Title: PH-interacting protein (PHIP), Homo sapiens (entries 1 to 227 of 683)

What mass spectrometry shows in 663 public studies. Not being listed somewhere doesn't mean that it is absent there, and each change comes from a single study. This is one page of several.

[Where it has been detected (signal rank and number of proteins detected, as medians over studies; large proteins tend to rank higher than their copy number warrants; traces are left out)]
- D283 Med cells | rank 400 of 9600 (1 study)
- NCI-H929 cells | rank 380 of 8500 (1 study)
- LM2 cells | rank 610 of 7400 (1 study)
- iPSC-derived neural cells | rank 700 of 8300 (1 study)
- Flp-In T-REx 293 cells | rank 700 of 8300 (1 study)
- MEL202 R625G-DEG cells | rank 690 of 7900 (1 study)
- RC-K8 cells | rank 750 of 7800 (1 study)
- ventricular zone | rank 440 of 2600 (1 study)
- CHLA-266 cells | rank 460 of 2700 (1 study)
- NALM-6 cells | rank 790 of 8100 (1 study)
- SK-N-BE(2) cells | rank 670 of 5600 (1 study)
- iPSC-derived neuronal cells | rank 780 of 7600 (1 study)
- SNU-C5 cells (Homo sapiens with Escherichia coli) | rank 870 of 9100 (1 study)
- Huh7 cells (Homo sapiens with MERS coronavirus) | rank 820 of 6900 (1 study)
- SK-N-BE(2) cells (Homo sapiens with Human alphaherpesvirus 3) | rank 760 of 5600 (1 study)
- embryoid bodies | rank 860 of 7200 (1 study)
- TT cells | rank 920 of 8100 (1 study)
- SNU-C5 cells | rank 920 of 8000 (1 study)
- SU.86.86 cells | rank 940 of 7900 (1 study)
- iPSC-derived cardioids | rank 760 of 4600 (1 study)
- ovarian clear cell carcinoma cells | rank 890 of 6100 (1 study)
- THP-1 macrophages (Homo sapiens with Vaccinia virus) | rank 970 of 7200 (1 study)
- OCI-Ly1 cells | rank 1000 of 7900 (1 study)
- MCF7 and T47D cells | rank 1000 of 7400 (1 study)
- NCI-H660 cells | rank 1200 of 9500 (1 study)
- cervical squamous cell carcinoma cells | rank 1000 of 6300 (1 study)
- embryonic stem cells | rank 1100 of 7100 (6 studies, 540 to 3100)
- T-REx-293 cells | rank 1100 of 7100 (2 studies, 1000 to 1200)
- JJN-3 cells | rank 1200 of 8400 (1 study)
- skeletal muscle fibers | rank 610 of 2100 (4 studies, 210 to 1400)
- RCC4 cells | rank 1100 of 6300 (1 study)
- iPSC-derived retinal pigment epithelium | rank 1200 of 7600 (1 study)
- GP2d cells | rank 1100 of 6200 (1 study)
- CHP-212 cells | rank 600 of 1900 (1 study)
- cultured cancer cells | rank 1300 of 8300 (1 study)
- TIG-3 cells | rank 1100 of 6700 (1 study)
- soleus muscle | rank 1100 of 5800 (1 study)
- Huh7 cells (Homo sapiens with Severe acute respiratory syndrome coronavirus 2) | rank 1300 of 7600 (1 study)
- KMS-34 cells | rank 1000 of 4700 (1 study)
- cultured breast cell line | rank 1200 of 6900 (1 study)
- Panc 10.05 cells | rank 1100 of 5500 (1 study)
- 293T cells | rank 1300 of 7600 (1 study)
- COR-L24 cells | rank 1400 of 8500 (1 study)
- VL-17A cells | rank 1200 of 6100 (1 study)
- 293T cells (Homo sapiens with Severe acute respiratory syndrome coronavirus 2) | rank 1300 of 7600 (1 study)
- fibroblasts (Homo sapiens with Murine respirovirus) | rank 1300 of 7300 (1 study)
- iPSC-derived cardiac cells | rank 1300 of 6800 (1 study)
- MDA-MB-435 cells | rank 720 of 2000 (1 study)
- SNU-423 cells | rank 1300 of 6600 (1 study)
- KYSE-270 cells | rank 1500 of 8300 (1 study)
- MDA-MB-231-LM2 cells | rank 1200 of 5600 (1 study)
- KCNR cells | rank 1600 of 8700 (1 study)
- HPAC cells | rank 1400 of 6100 (1 study)
- BT-20 cells | rank 1600 of 8100 (1 study)
- HaCaT cells (Homo sapiens with Human alphaherpesvirus 1) | rank 1300 of 5800 (1 study)
- Hep3B2.1-7 cells | rank 1400 of 6600 (1 study)
- neural progenitor cells | rank 1500 of 7300 (3 studies, 1500 to 2200)
- B cells | rank 1200 of 4900 (2 studies, 510 to 2000)
- THP-1 cells (Homo sapiens with Semliki Forest virus) | rank 1300 of 4900 (1 study)
- medulloblastoma | rank 1600 of 7700 (2 studies, 1500 to 1800)
- NCI-H1568 cells | rank 1600 of 7200 (1 study)
- kidney organoids | rank 1200 of 4200 (1 study)
- cancer cell lines | rank 1600 of 6900 (2 studies, 1500 to 1700)
- NB1 cells | rank 1700 of 8300 (2 studies, 560 to 2900)
- Ewing sarcoma xenograft tumors (Homo sapiens with Mus musculus) | rank 1400 of 5600 (1 study)
- tumor | rank 1500 of 6200 (1 study)
- Merkel cell carcinoma xenograft tumor (Homo sapiens with Mus musculus) | rank 2000 of 11000 (1 study)
- RKO cells | rank 1500 of 5900 (7 studies, 860 to 2100)
- medulloblastoma tumor | rank 1800 of 8300 (1 study)
- MAST109 cells | rank 1900 of 8700 (1 study)
- MOLT-4 cells | rank 1600 of 6100 (1 study)
- skin tumor | rank 1600 of 6500 (1 study)
- Huh7 cells (Homo sapiens with SARS coronavirus) | rank 1600 of 6500 (1 study)
- 22Rv1 cells | rank 1500 of 5100 (6 studies, 910 to 2000)
- A673 cells | rank 1600 of 5900 (2 studies, 1000 to 2200)
- K029A cells | rank 1700 of 6600 (1 study)
- LM3 cells | rank 1500 of 5300 (1 study)
- ARPE-19 cells | rank 1900 of 8300 (1 study)
- HEK293 cells | rank 1700 of 6700 (34 studies, middle half 1300 to 2700)
- Hs 578T cells | rank 1600 of 5800 (1 study)
- SW480 and SW620 cells | rank 1300 of 3700 (1 study)
- MDA-MB-468 cells | rank 1700 of 6200 (4 studies, 1200 to 1800)
- glioblastoma stem cells | rank 1000 of 2500 (1 study)
- THP-1 cells | rank 1500 of 5100 (15 studies, middle half 1300 to 2200)
- T47D cells | rank 1600 of 5900 (3 studies, 1600 to 3400)
- CD34+ hematopoietic stem/progenitor cells | rank 1800 of 7000 (1 study)
- A549-hACE2 cells (Homo sapiens with Severe acute respiratory syndrome coronavirus 2) | rank 1800 of 6700 (1 study)
- SEM cells | rank 1900 of 8100 (1 study)
- iPSC-derived neurons | rank 1600 of 5700 (4 studies, 1300 to 2600)
- N/TERT-1 keratinocytes | rank 1800 of 6900 (1 study)
- dentate gyrus | rank 1500 of 4900 (1 study)
- A549-hACE2 cells | rank 1800 of 6700 (1 study)
- PNT1A cells | rank 1600 of 5300 (1 study)
- induced pluripotent stem cells | rank 2000 of 7700 (15 studies, middle half 1400 to 2400)
- KBM-7 cells | rank 2000 of 7500 (1 study)
- MCF7-TR cells | rank 800 of 1300 (1 study)
- proximal tubular epithelial cells | rank 1800 of 6400 (1 study)
- neurons | rank 1700 of 5800 (1 study)
- double-positive cells | rank 1700 of 5800 (1 study)
- SKOV3-IP1 cells | rank 1800 of 6300 (1 study)
- DLD-1 cells | rank 2200 of 9300 (2 studies, 820 to 3600)
- C-28/I2 cells | rank 1400 of 3800 (1 study)
- SH-SY5Y cells | rank 2000 of 7500 (11 studies, middle half 970 to 2300)
- SK-BR-3 cells | rank 1700 of 5700 (2 studies, 1400 to 2000)
- SK-MEL-28 cells | rank 2400 of 11000 (1 study)
- MCF7 cells | rank 1900 of 6400 (17 studies, middle half 1300 to 2400)
- HFFF-TERT fibroblasts (Homo sapiens with Vaccinia virus) | rank 1900 of 6900 (2 studies, 1600 to 2200)
- MD55A3 cells | rank 2100 of 7700 (1 study)
- OVCAR-8 cells | rank 1800 of 6000 (1 study)
- spleen | rank 1400 of 3200 (1 study)
- HEL92.1.7 cells | rank 1800 of 5800 (1 study)
- stem cell-derived cerebral organoids | rank 1800 of 5600 (1 study)
- lentoid bodies | rank 2300 of 8700 (1 study)
- HSMM-C3 cells | rank 1600 of 4100 (1 study)
- Calu-3 cells | rank 2100 of 7400 (2 studies, 1500 to 2700)
- THP-1 macrophages | rank 1800 of 5200 (6 studies, 1100 to 3900)
- Mast97 cells | rank 2300 of 8700 (1 study)
- HFFF-TERT fibroblasts | rank 2000 of 6900 (2 studies, 1800 to 2300)
- fibroblasts | rank 2100 of 7300 (3 studies, 1300 to 3000)
- SUM159PT cells | rank 1900 of 6000 (4 studies, 1400 to 2300)
- head and neck squamous cell carcinoma tumor | rank 2400 of 9200 (1 study)
- gastric cancer cell lines | rank 2100 of 7500 (1 study)
- Ishikawa cells | rank 2000 of 6800 (1 study)
- Calu-3 cells (Homo sapiens with Severe acute respiratory syndrome coronavirus 2) | rank 2100 of 7400 (4 studies, 1100 to 2700)
- iPSC-derived midbrain progenitor cells | rank 2000 of 6700 (1 study)
- A1847 cells | rank 1700 of 4400 (1 study)
- induced neurons | rank 2200 of 7600 (3 studies, 1200 to 2200)
- KG-1a cells | rank 1900 of 6000 (1 study)
- EOL-1 cells | rank 1900 of 5900 (1 study)
- naive T cells | rank 1900 of 5400 (1 study)
- UT-7 cells | rank 1900 of 5900 (1 study)
- CD4+ T cells | rank 2200 of 7700 (2 studies, 1700 to 2800)
- HEL cells | rank 1900 of 5500 (1 study)
- HPB-ALL cells | rank 1500 of 3200 (1 study)
- renal proximal tubular epithelial cells | rank 2200 of 7500 (1 study)
- GAMG cells | rank 2100 of 7000 (2 studies, 2100 to 2200)
- T2 cells | rank 1800 of 4700 (1 study)
- metastatic pancreatic ductal adenocarcinoma tumor | rank 2200 of 7000 (1 study)
- renal proximal tubular epithelial cells (Homo sapiens with BK polyomavirus) | rank 2300 of 7500 (1 study)
- iPSC-derived astrocytes | rank 2200 of 6900 (2 studies, 1200 to 3100)
- HAP1 cells | rank 2200 of 7100 (10 studies, middle half 1300 to 3500)
- Ewing sarcoma cells | rank 2200 of 7300 (1 study)
- retinal pigment epithelium | rank 2200 of 7100 (1 study)
- AML cells | rank 2000 of 5800 (2 studies, 910 to 3100)
- urothelial cells (Homo sapiens with BK polyomavirus) | rank 2300 of 7500 (1 study)
- BLM cells | rank 2300 of 7700 (1 study)
- HaCaT cells | rank 2400 of 8400 (3 studies, 1400 to 3900)
- 1321N1 cells | rank 2800 of 11000 (1 study)
- Huh7 cells | rank 2300 of 7300 (10 studies, middle half 1500 to 3200)
- MM6 cells | rank 2000 of 5900 (1 study)
- KM12 cells | rank 2200 of 6700 (1 study)
- SK-MEL-147 cells | rank 2400 of 8000 (1 study)
- OVCAR-3 cells | rank 2500 of 8700 (2 studies, 1600 to 3400)
- MOLM-13 cells | rank 2400 of 7600 (2 studies, 1800 to 2900)
- PEO1 cells | rank 2100 of 6300 (1 study)
- A549 cells (Homo sapiens with Human adenovirus C serotype 5) | rank 2000 of 5600 (1 study)
- Jurkat cells | rank 2200 of 6500 (11 studies, middle half 1600 to 2500)
- cortical plate | rank 1400 of 2600 (1 study)
- peripheral blood AML blasts | rank 2000 of 5500 (1 study)
- low-grade serous ovarian cancer cells | rank 1600 of 3400 (1 study)
- PSN1 cells | rank 2600 of 8900 (1 study)
- NBL-S cells | rank 1700 of 3900 (1 study)
- urothelial cells | rank 2400 of 7500 (1 study)
- CD4+CCR6+ T cells | rank 2000 of 5000 (1 study)
- neuroblastoma cells | rank 1700 of 3800 (1 study)
- pancreatic neuroendocrine neoplasm | rank 2300 of 7000 (1 study)
- osteosarcoma cells | rank 2300 of 7100 (1 study)
- HT-1080 cells | rank 2600 of 8500 (2 studies, 2500 to 2700)
- Mono-Mac-6 cells | rank 2200 of 6000 (1 study)
- pluripotent stem cells | rank 2100 of 5600 (1 study)
- RS4;11 cells | rank 2100 of 5800 (1 study)
- OCI-AML2 cells | rank 2000 of 5200 (2 studies, 2000 to 2100)
- SW480 cells | rank 2500 of 7900 (5 studies, 1600 to 3700)
- mammary xenograft tumor (Homo sapiens with Mus musculus) | rank 2500 of 8100 (1 study)
- ML-2 cells | rank 2200 of 5800 (1 study)
- U2OS cells | rank 2400 of 7000 (8 studies, middle half 2300 to 2800)
- T-ALL cells | rank 2500 of 7500 (1 study)
- LNCaP AI cells | rank 2300 of 6700 (1 study)
- MDA-MB-231 cells | rank 2300 of 6400 (13 studies, middle half 1400 to 2600)
- HK-2 cells (Homo sapiens with Severe acute respiratory syndrome coronavirus 2) | rank 1900 of 4300 (1 study)
- pluripotent stem cell-derived neurons | rank 1800 of 4100 (1 study)
- foreskin fibroblasts | rank 2500 of 7200 (1 study)
- NB4 cells | rank 2300 of 6000 (1 study)
- BE(2)-C cells | rank 2200 of 5400 (2 studies, 1900 to 2400)
- memory T cells | rank 2200 of 5500 (1 study)
- BT-549 cells | rank 2500 of 7200 (2 studies, 2100 to 3000)
- craniopharyngioma | rank 1800 of 3600 (1 study)
- SW620 cells | rank 2500 of 7200 (2 studies, 2200 to 2800)
- A431 cells | rank 2600 of 8000 (2 studies, 1700 to 3600)
- U-937 cells | rank 2300 of 6100 (4 studies, 1500 to 2800)
- NCI-H1975 cells | rank 2600 of 7900 (1 study)
- Patu-T cells | rank 1600 of 2800 (1 study)
- brain endothelial cells | rank 2800 of 8500 (1 study)
- aortic endothelial cells | rank 2800 of 8600 (1 study)
- HL-60 cells | rank 2300 of 5700 (3 studies, 1900 to 2500)
- Panc-1 cells | rank 2500 of 6800 (4 studies, 1700 to 4700)
- monocyte-derived macrophages | rank 2200 of 5500 (2 studies, 2000 to 2500)
- MO3.13 cells | rank 1500 of 2400 (2 studies, 960 to 2000)
- OV231 cells | rank 2600 of 7200 (1 study)
- HFFF-TERT fibroblasts (Homo sapiens with human cytomegalovirus) | rank 2300 of 5800 (1 study)
- UM-UC-3 cells | rank 2200 of 5200 (1 study)
- BxPC-3 cells | rank 1800 of 3400 (2 studies)
- RD cells | rank 2700 of 7700 (2 studies, 2200 to 3100)
- iPSC-derived cardiomyocytes | rank 2400 of 6200 (3 studies, 2000 to 3700)
- CD8+ CAR-T cells | rank 2400 of 6400 (1 study)
- HSC-6 cells | rank 1700 of 3200 (1 study)
- OE33 cells | rank 2300 of 5500 (1 study)
- K562 cells | rank 2600 of 7000 (14 studies, middle half 2300 to 3500)
- frontal lobe | rank 1700 of 3000 (1 study)
- T24 cells | rank 2700 of 7700 (2 studies, 1700 to 3800)
- giant cell tumor of bone cells | rank 2600 of 7000 (1 study)
- trophectoderm-like cells | rank 2900 of 8600 (1 study)
- telencephalic organoids | rank 2400 of 5900 (1 study)
- HFFF-TERT fibroblasts (Homo sapiens with Human betaherpesvirus 5) | rank 2600 of 7000 (2 studies)
- ERα-CALUX cells | rank 2100 of 4700 (1 study)
- Caco-2 cells | rank 2400 of 6000 (4 studies, 2200 to 2700)
- HEK293 Flp-In cells | rank 2900 of 8400 (1 study)
- kidney endothelial cells | rank 2900 of 8500 (1 study)
- PC-3 cells | rank 2500 of 6300 (4 studies, 2000 to 4000)
- peripheral blood leukemia cells | rank 2400 of 5600 (3 studies, 2100 to 2700)
- A549 cells (Homo sapiens with Influenza B virus) | rank 2300 of 5300 (1 study)
- QBI-293 cells | rank 2600 of 7000 (1 study)
- U251 cells | rank 2600 of 6600 (2 studies, 1900 to 3300)
- H9 embryonic stem cells | rank 2100 of 4600 (1 study)
- HEK293T cells | rank 2400 of 5700 (28 studies, middle half 1600 to 2900)
- RH36 cells | rank 2100 of 4300 (1 study)
- MIA PaCa-2 cells | rank 2500 of 6100 (8 studies, middle half 1700 to 3000)